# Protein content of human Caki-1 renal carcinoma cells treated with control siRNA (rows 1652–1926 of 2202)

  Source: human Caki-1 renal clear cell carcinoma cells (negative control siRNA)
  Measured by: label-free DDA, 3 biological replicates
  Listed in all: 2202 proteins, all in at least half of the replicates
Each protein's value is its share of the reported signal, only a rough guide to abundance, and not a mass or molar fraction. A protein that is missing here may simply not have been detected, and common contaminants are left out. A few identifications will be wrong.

| gene | protein | share (ppm) | detected in |
| --- | --- | --- | --- |
| NUCB1 | Nucleobindin-1 | 23 | 3/3 |
| DDX39A | ATP-dependent RNA helicase DDX39A | 23 | 2/3 |
| ARF6 | ADP-ribosylation factor 6 | 23 | 3/3 |
| LSM6 | U6 snRNA-associated Sm-like protein LSm6 | 23 | 3/3 |
| DRG2 | Developmentally regulated GTP binding protein 2 | 23 | 3/3 |
| B4DLN1 | cDNA FLJ60124, highly similar to Mitochondrial dicarboxylate carrier | 23 | 3/3 |
| SLC25A10 | Mitochondrial dicarboxylate carrier | 23 | 3/3 |
| OCIAD1 | OCIA domain-containing protein 1 | 23 | 3/3 |
| NLN | Neurolysin, mitochondrial | 22 | 3/3 |
| RGPD2 | RANBP2-like and GRIP domain-containing protein 2 | 22 | 3/3 |
| GMPPB | mannose-1-phosphate guanylyltransferase | 22 | 2/3 |
| TMED4 | Transmembrane emp24 domain-containing protein 4 | 22 | 3/3 |
| RAB13 | Ras-related protein Rab-13 | 22 | 3/3 |
| TOMM40 | Mitochondrial import receptor subunit TOM40 homolog | 22 | 2/3 |
| CRKL | Crk-like protein | 22 | 2/3 |
| WDR5 | WD repeat-containing protein 5 | 22 | 2/3 |
| RHEB | GTP-binding protein Rheb | 22 | 3/3 |
| PTPN1 | Tyrosine-protein phosphatase non-receptor type | 22 | 3/3 |
| SUGT1 | Protein SGT1 homolog | 22 | 2/3 |
| A0A3B3IU31 | Deoxyhypusine synthase | 22 | 3/3 |
| PSME3IP1 | Proteasome activator subunit 3 interacting protein 1 | 22 | 3/3 |
| PCNP | PEST proteolytic signal-containing nuclear protein | 22 | 3/3 |
| MRPL12 | Large ribosomal subunit protein bL12m | 22 | 2/3 |
| RFC5 | Replication factor C subunit 5 | 22 | 3/3 |
| GMPPA | Mannose-1-phosphate guanyltransferase alpha | 22 | 3/3 |
| U2SURP | U2 snRNP-associated SURP motif-containing protein | 22 | 3/3 |
| WDR11 | WD repeat-containing protein 11 | 21 | 3/3 |
| CIP2A | Protein CIP2A | 21 | 3/3 |
| SLC1A4 | Neutral amino acid transporter A | 21 | 3/3 |
| MRPS7 | Small ribosomal subunit protein uS7m | 21 | 3/3 |
| QTRT1 | Queuine tRNA-ribosyltransferase catalytic subunit 1 | 21 | 3/3 |
| ARL6IP5 | PRA1 family protein 3 | 21 | 3/3 |
| TPMT | Thiopurine S-methyltransferase | 21 | 2/3 |
| CUL3 | Cullin-3 | 21 | 3/3 |
| ILK | Scaffold protein ILK | 21 | 2/3 |
| LAMTOR1 | Ragulator complex protein LAMTOR1 | 21 | 3/3 |
| CLTB | Clathrin light chain B | 21 | 3/3 |
| ARHGEF1 | Rho guanine nucleotide exchange factor 1 | 21 | 3/3 |
| CISD2 | CDGSH iron-sulfur domain-containing protein 2 | 21 | 2/3 |
| UQCRFS1 | Cytochrome b-c1 complex subunit Rieske, mitochondrial | 21 | 3/3 |
| FAM120A | Family with sequence similarity 120A | 21 | 2/3 |
| UBE3C | Ubiquitin-protein ligase E3C | 21 | 3/3 |
| GPS1 | G protein pathway suppressor 1 | 21 | 3/3 |
| SMAD9 | Mothers against decapentaplegic homolog 9 | 21 | 3/3 |
| OXSR1 | Serine/threonine-protein kinase OSR1 | 21 | 3/3 |
| ACSL1 | Long-chain-fatty-acid--CoA ligase | 21 | 3/3 |
| TBC1D4 | TBC1 domain family member 4 | 21 | 3/3 |
| PUS7 | Pseudouridylate synthase 7 homolog | 21 | 3/3 |
| PTCD3 | Small ribosomal subunit protein mS39 | 21 | 3/3 |
| SPATS2L | SPATS2-like protein | 20 | 2/3 |
| PLS1 | Plastin-1 | 20 | 3/3 |
| ILKAP | Integrin-linked kinase-associated serine/threonine phosphatase 2C | 20 | 3/3 |
| ACOT13 | Acyl-coenzyme A thioesterase 13 | 20 | 3/3 |
| RBM12B | RNA-binding protein 12B | 20 | 3/3 |
| THOC6 | THO complex subunit 6 | 20 | 2/3 |
| APOL2 | Apolipoprotein L2 | 20 | 2/3 |
| HPS6 | BLOC-2 complex member HPS6 | 20 | 3/3 |
| KPNA5 | Importin subunit alpha | 20 | 3/3 |
| STX7 | Syntaxin-7 | 20 | 2/3 |
| FTO | Alpha-ketoglutarate-dependent dioxygenase FTO | 20 | 3/3 |
| MTA2 | Metastasis-associated protein MTA2 | 20 | 3/3 |
| GOLM1 | Golgi membrane protein 1 | 20 | 3/3 |
| KYNU | Kynureninase | 20 | 2/3 |
| PARD6B | Partitioning defective 6 homolog beta | 20 | 3/3 |
| TUBG2 | Tubulin gamma-2 chain | 20 | 2/3 |
| IK | Protein Red | 20 | 3/3 |
| TLE1 | Transducin-like enhancer protein 1 | 20 | 3/3 |
| EEA1 | Early endosome antigen 1 | 20 | 3/3 |
| SEC23B | Protein transport protein Sec23B | 20 | 3/3 |
| PPIH | Peptidyl-prolyl cis-trans isomerase | 20 | 3/3 |
| ACTN2 | Actinin alpha 2 | 20 | 2/3 |
| GOLGA3 | Golgin A3 | 20 | 3/3 |
| TOR1AIP1 | Torsin-1A-interacting protein 1 | 20 | 3/3 |
| SUMO1 | Small ubiquitin-related modifier 1 | 20 | 2/3 |
| SMARCE1 | SWI/SNF-related matrix-associated actin-dependent regulator of chromatin subfamily E member 1 | 20 | 3/3 |
| RIPK2 | Receptor-interacting serine/threonine-protein kinase 2 | 20 | 3/3 |
| ERAP2 | Endoplasmic reticulum aminopeptidase 2 | 19 | 3/3 |
| SCYL1 | N-terminal kinase-like protein | 19 | 2/3 |
| PRPF6 | Pre-mRNA-processing factor 6 | 19 | 2/3 |
| QNG1 | Queuosine 5'-phosphate N-glycosylase/hydrolase | 19 | 3/3 |
| PLOD2 | procollagen-lysine 5-dioxygenase | 19 | 3/3 |
| DPM1 | Dolichol-phosphate mannosyltransferase subunit 1 | 19 | 2/3 |
| EXOSC10 | Exosome complex component 10 | 19 | 2/3 |
| MRPL37 | Large ribosomal subunit protein mL37 | 19 | 2/3 |
| RSF1 | Remodeling and spacing factor 1 | 19 | 3/3 |
| LRRFIP1 | Leucine-rich repeat flightless-interacting protein 1 | 19 | 3/3 |
| DCTN3 | Dynactin subunit 3 | 19 | 2/3 |
| PON2 | Paraoxonase | 19 | 3/3 |
| GNE | Bifunctional UDP-N-acetylglucosamine 2-epimerase/N-acetylmannosamine kinase | 19 | 3/3 |
| FAM136A | Protein FAM136A | 19 | 3/3 |
| POLR2C | DNA-directed RNA polymerase II subunit RPB3 | 19 | 2/3 |
| DFFA | DNA fragmentation factor subunit alpha | 19 | 3/3 |
| DCTN2 | Dynactin subunit 2 | 18 | 2/3 |
| NPC2 | NPC intracellular cholesterol transporter 2 | 18 | 3/3 |
| NDUFB4 | NADH dehydrogenase [ubiquinone] 1 beta subcomplex subunit 4 | 18 | 3/3 |
| TAF15 | TATA-binding protein-associated factor 2N | 18 | 2/3 |
| ATP2B4 | Plasma membrane calcium-transporting ATPase 4 | 18 | 2/3 |
| DOHH | Deoxyhypusine hydroxylase | 18 | 2/3 |
| AATF | Apoptosis antagonizing transcription factor | 18 | 3/3 |
| COPS5 | COP9 signalosome complex subunit 5 | 18 | 3/3 |
| LUC7L3 | Luc7-like protein | 18 | 2/3 |
| XRCC1 | X-ray repair cross complementing 1 | 18 | 3/3 |
| TMEM65 | Transmembrane protein 65 | 18 | 3/3 |
| LAS1L | Ribosomal biogenesis protein LAS1L | 18 | 3/3 |
| HBS1L | HBS1-like protein | 18 | 3/3 |
| RBM4 | RNA-binding protein 4 | 18 | 3/3 |
| SNX9 | Sorting nexin | 18 | 3/3 |
| NUP35 | Nucleoporin NUP35 | 18 | 2/3 |
| NCSTN | Nicastrin | 18 | 3/3 |
| PLXNB2 | Plexin-B2 | 18 | 3/3 |
| SMARCB1 | SWI/SNF-related matrix-associated actin-dependent regulator of chromatin subfamily B member 1 | 18 | 3/3 |
| YBX3 | Y-box-binding protein 3 | 18 | 2/3 |
| POLDIP3 | DNA polymerase delta interacting protein 3 | 18 | 2/3 |
| RCN2 | Reticulocalbin-2 | 18 | 2/3 |
| HAUS6 | HAUS augmin-like complex subunit 6 | 18 | 2/3 |
| RGPD5 | RANBP2-like and GRIP domain-containing protein 5/6 | 17 | 3/3 |
| FAF2 | FAS-associated factor 2 | 17 | 3/3 |
| NSDHL | Sterol-4-alpha-carboxylate 3-dehydrogenase, decarboxylating | 17 | 2/3 |
| SNAP91 | Synaptosome associated protein 91 | 17 | 2/3 |
| BCLAF1 | BCL2 associated transcription factor 1 | 17 | 3/3 |
| PAPOLA | Poly(A) polymerase | 17 | 3/3 |
| ZC3H15 | Zinc finger CCCH domain-containing protein 15 | 17 | 2/3 |
| PELP1 | Proline-, glutamic acid- and leucine-rich protein 1 | 17 | 3/3 |
| RAB8A | Ras-related protein Rab-8A | 17 | 3/3 |
| CUTC | Copper homeostasis protein cutC homolog | 17 | 2/3 |
| FAM98A | Family with sequence similarity 98 member A | 17 | 3/3 |
| USP15 | Ubiquitin carboxyl-terminal hydrolase 15 | 17 | 3/3 |
| ANXA8L1 | Annexin A8-like protein 1 | 17 | 3/3 |
| H3-7 | H3.7 histone (putative) | 17 | 3/3 |
| E7ENQ6 | NADH dehydrogenase [ubiquinone] 1 alpha subcomplex subunit 13 | 17 | 3/3 |
| CBFB | Core-binding factor subunit beta | 17 | 3/3 |
| SMU1 | WD40 repeat-containing protein SMU1 | 17 | 2/3 |
| SKIC8 | Superkiller complex protein 8 | 17 | 2/3 |
| MYG1 | MYG1 exonuclease | 17 | 3/3 |
| PMM2 | Phosphomannomutase | 17 | 3/3 |
| STK10 | Serine/threonine-protein kinase 10 | 17 | 3/3 |
| ARHGAP29 | Rho GTPase-activating protein 29 | 17 | 3/3 |
| DHX30 | ATP-dependent RNA helicase DHX30 | 17 | 3/3 |
| ARMC10 | Armadillo repeat containing 10 | 17 | 2/3 |
| NADK2 | NAD kinase 2, mitochondrial | 17 | 3/3 |
| NUP62 | Nuclear pore glycoprotein p62 | 16 | 2/3 |
| RER1 | Protein RER1 | 16 | 2/3 |
| SGPL1 | Sphingosine-1-phosphate lyase 1 | 16 | 2/3 |
| PMVK | Phosphomevalonate kinase | 16 | 3/3 |
| ASL | Argininosuccinate lyase | 16 | 3/3 |
| SIL1 | Nucleotide exchange factor SIL1 | 16 | 3/3 |
| RAD21 | Double-strand-break repair protein rad21 homolog | 16 | 3/3 |
| PRKRA | Interferon-inducible double-stranded RNA-dependent protein kinase activator A | 16 | 3/3 |
| XPO7 | Exportin 7 | 16 | 2/3 |
| PDCD11 | Programmed cell death 11 | 16 | 3/3 |
| ZNF207 | Zinc finger protein 207 | 16 | 2/3 |
| IQGAP2 | Ras GTPase-activating-like protein IQGAP2 | 16 | 3/3 |
| MRPL41 | Large ribosomal subunit protein mL41 | 16 | 2/3 |
| ARHGEF2 | Rho guanine nucleotide exchange factor 2 | 16 | 2/3 |
| LRSAM1 | Leucine rich repeat and sterile alpha motif containing 1 | 16 | 3/3 |
| PSIP1 | PC4 and SFRS1-interacting protein | 16 | 3/3 |
| MAP2K1 | Dual specificity mitogen-activated protein kinase kinase 1 | 16 | 2/3 |
| RPS29 | Small ribosomal subunit protein uS14 | 16 | 2/3 |
| NUP153 | Nuclear pore complex protein Nup153 | 16 | 2/3 |
| CCAR1 | Cell division cycle and apoptosis regulator 1 | 16 | 2/3 |
| HEATR1 | HEAT repeat-containing protein 1 | 16 | 2/3 |
| OSBPL9 | Oxysterol-binding protein-related protein 9 | 16 | 3/3 |
| PWP2 | Periodic tryptophan protein 2 homolog | 16 | 3/3 |
| EIF4A2 | Eukaryotic initiation factor 4A-II | 16 | 3/3 |
| TSNAX | Translin-associated protein X | 15 | 2/3 |
| MEAK7 | MTOR-associated protein MEAK7 | 15 | 2/3 |
| PAFAH1B1 | Platelet-activating factor acetylhydrolase IB subunit beta | 15 | 3/3 |
| M0R3H8 | DNA-directed DNA polymerase | 15 | 2/3 |
| FTSJ3 | pre-rRNA 2'-O-ribose RNA methyltransferase FTSJ3 | 15 | 2/3 |
| CAP2 | Adenylyl cyclase-associated protein | 15 | 2/3 |
| PPP1CA | Serine/threonine-protein phosphatase PP1-alpha catalytic subunit | 15 | 3/3 |
| PDXDC2P | Putative pyridoxal-dependent decarboxylase domain-containing protein 2 | 15 | 3/3 |
| RELA | RELA proto-oncogene, NF-kB subunit | 15 | 3/3 |
| SNTB2 | Beta-2-syntrophin | 15 | 3/3 |
| GNL1 | Guanine nucleotide-binding protein-like 1 | 15 | 3/3 |
| ECHDC1 | Ethylmalonyl-CoA decarboxylase | 15 | 2/3 |
| SPIN1 | Spindlin-1 | 15 | 3/3 |
| RIPOR1 | RHO family interacting cell polarization regulator 1 | 15 | 3/3 |
| POLR2E | DNA-directed RNA polymerase II subunit E | 15 | 3/3 |
| XPOT | Exportin-T | 15 | 2/3 |
| PIR | Pirin | 15 | 2/3 |
| ARL2 | ADP-ribosylation factor-like protein 2 | 15 | 3/3 |
| RRAS | Ras-related protein R-Ras | 15 | 3/3 |
| DNAJB11 | DnaJ homolog subfamily B member 11 | 15 | 3/3 |
| NUDT9 | ADP-ribose pyrophosphatase, mitochondrial | 15 | 2/3 |
| PLGRKT | Plasminogen receptor (KT) | 15 | 2/3 |
| TBC1D13 | TBC1 domain family member 13 | 15 | 3/3 |
| CARS1 | Cysteine--tRNA ligase, cytoplasmic | 15 | 3/3 |
| PALS2 | Protein PALS2 | 15 | 3/3 |
| SNAPIN | SNARE-associated protein Snapin | 15 | 3/3 |
| TMEM263 | Transmembrane protein 263 | 15 | 3/3 |
| STAU2 | Staufen double-stranded RNA binding protein 2 | 14 | 3/3 |
| ABR | Active breakpoint cluster region-related protein | 14 | 3/3 |
| TTC4 | Tetratricopeptide repeat protein 4 | 14 | 2/3 |
| CTBP2 | C-terminal-binding protein 2 | 14 | 3/3 |
| NRAS | GTPase NRas | 14 | 3/3 |
| PAIP1 | Polyadenylate-binding protein-interacting protein 1 | 14 | 2/3 |
| ASAH1 | ceramidase | 14 | 3/3 |
| MAN2B1 | Lysosomal alpha-mannosidase | 14 | 3/3 |
| COPS6 | COP9 signalosome complex subunit 6 | 14 | 2/3 |
| NUP205 | Nuclear pore complex protein Nup205 | 14 | 2/3 |
| CLINT1 | Clathrin interactor 1 | 14 | 2/3 |
| SEC16A | Protein transport protein sec16 | 14 | 3/3 |
| RAE1 | Rae1 protein homolog | 14 | 2/3 |
| ATP6V1H | V-type proton ATPase subunit H | 14 | 3/3 |
| LPCAT1 | Lysophosphatidylcholine acyltransferase 1 | 14 | 2/3 |
| TBC1D15 | TBC1 domain family member 15 | 14 | 2/3 |
| PRKCA | Protein kinase C alpha type | 14 | 3/3 |
| KHDRBS2 | KH domain-containing, RNA-binding, signal transduction-associated protein 2 | 14 | 3/3 |
| RRP1B | Ribosomal RNA processing protein 1 homolog B | 14 | 2/3 |
| SRR | Serine racemase | 14 | 2/3 |
| EBNA1BP2 | Probable rRNA-processing protein EBP2 | 14 | 2/3 |
| PNPO | Pyridoxine-5'-phosphate oxidase | 14 | 3/3 |
| SRP54 | Signal recognition particle subunit SRP54 | 14 | 2/3 |
| DNAJB4 | DnaJ homolog subfamily B member 4 | 14 | 2/3 |
| SSBP1 | Single-stranded DNA-binding protein, mitochondrial | 14 | 2/3 |
| SUCLA2 | Succinate--CoA ligase [ADP-forming] subunit beta, mitochondrial | 13 | 2/3 |
| POLR2A | DNA-directed RNA polymerase subunit | 13 | 2/3 |
| NF2 | Merlin | 13 | 2/3 |
| GAR1 | H/ACA ribonucleoprotein complex subunit 1 | 13 | 2/3 |
| EPHB2 | Ephrin type-B receptor 2 | 13 | 2/3 |
| SCO1 | Protein SCO1 homolog, mitochondrial | 13 | 3/3 |
| RAVER1 | Ribonucleoprotein, PTB binding 1 | 13 | 2/3 |
| GLG1 | Golgi apparatus protein 1 | 13 | 3/3 |
| MRPL17 | Large ribosomal subunit protein bL17m | 13 | 3/3 |
| STAG2 | Cohesin subunit SA | 13 | 2/3 |
| CDC73 | Parafibromin | 13 | 2/3 |
| SLC16A3 | Solute carrier family 16 member 3 | 13 | 2/3 |
| GTPBP4 | GTP-binding protein 4 | 13 | 3/3 |
| RIF1 | Telomere-associated protein RIF1 | 13 | 2/3 |
| ADD1 | Alpha-adducin | 13 | 3/3 |
| MRPL44 | Large ribosomal subunit protein mL44 | 13 | 3/3 |
| TOP2B | DNA topoisomerase 2-beta | 13 | 3/3 |
| LIN7C | Protein lin-7 homolog C | 13 | 3/3 |
| MRPL15 | Large ribosomal subunit protein uL15m | 13 | 3/3 |
| UGGT2 | UDP-glucose:glycoprotein glucosyltransferase 2 | 13 | 3/3 |
| DDX23 | RNA helicase | 13 | 2/3 |
| ELP1 | Elongator complex protein 1 | 12 | 3/3 |
| NXF1 | Nuclear RNA export factor 1 | 12 | 3/3 |
| PIGS | Phosphatidylinositol glycan anchor biosynthesis class S | 12 | 3/3 |
| CPT2 | Carnitine O-palmitoyltransferase 2, mitochondrial | 12 | 2/3 |
| NDUFS5 | NADH dehydrogenase [ubiquinone] iron-sulfur protein 5 | 12 | 2/3 |
| VAV2 | Guanine nucleotide exchange factor VAV2 | 12 | 2/3 |
| FBXO7 | F-box only protein 7 | 12 | 2/3 |
| RAB6B | Ras-related protein Rab-6B | 12 | 3/3 |
| TSG101 | Tumor susceptibility 101 | 12 | 3/3 |
| FAM98B | Protein FAM98B | 12 | 2/3 |
| PPT1 | Palmitoyl-protein thioesterase 1 | 12 | 2/3 |
| OSBP | Oxysterol-binding protein 1 | 12 | 2/3 |
| SEC11A | Signal peptidase complex catalytic subunit SEC11 | 12 | 2/3 |
| PGP | Glycerol-3-phosphate phosphatase | 12 | 2/3 |
| LPP | Lipoma-preferred partner | 12 | 3/3 |
| NT5C2 | Cytosolic purine 5'-nucleotidase | 12 | 2/3 |
| STK24 | Serine/threonine-protein kinase 24 | 12 | 3/3 |
| MRPL38 | Large ribosomal subunit protein mL38 | 12 | 3/3 |
| HDHD2 | Haloacid dehalogenase-like hydrolase domain-containing protein 2 | 12 | 2/3 |
| YLPM1 | YLP motif containing 1 | 12 | 2/3 |
| PLCB3 | 1-phosphatidylinositol 4,5-bisphosphate phosphodiesterase beta-3 | 12 | 3/3 |
| GSN | Gelsolin | 12 | 3/3 |
| KPNA3 | Importin subunit alpha-4 | 12 | 3/3 |
| DPP9 | dipeptidyl-peptidase IV | 12 | 3/3 |
| ACAD9 | Acyl-CoA dehydrogenase family member 9 | 12 | 3/3 |
| ERGIC1 | Endoplasmic reticulum-Golgi intermediate compartment protein 1 | 12 | 3/3 |
| SMC1A | Structural maintenance of chromosomes protein | 12 | 3/3 |
| M0QZK8 | gamma-glutamylcyclotransferase | 12 | 2/3 |
| GGCT | Gamma-glutamylcyclotransferase | 12 | 2/3 |
| TJP2 | Tight junction protein 2 | 12 | 3/3 |
| TRIO | Trio Rho guanine nucleotide exchange factor | 12 | 3/3 |
| DDX50 | ATP-dependent RNA helicase DDX50 | 12 | 2/3 |
| TMEM214 | Transmembrane protein 214 | 12 | 2/3 |
| AACS | Acetoacetyl-CoA synthetase | 12 | 2/3 |
| CPS1 | Carbamoyl-phosphate synthase [ammonia], mitochondrial | 11 | 3/3 |
| SPR | Sepiapterin reductase | 11 | 3/3 |
| COX15 | Heme A synthase COX15 | 11 | 3/3 |
| DLG1 | Disks large homolog 1 | 11 | 3/3 |